EGM_17589 (Undulin) in Macaca fascicularis

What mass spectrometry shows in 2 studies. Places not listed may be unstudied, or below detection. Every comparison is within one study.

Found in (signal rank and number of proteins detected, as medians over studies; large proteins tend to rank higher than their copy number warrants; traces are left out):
- spinal cord: rank 2400 of 5200 (1 study)
- cerebral cortex: rank 3100 of 5300 (1 study)
- liver: rank 3000 of 4300 (1 study)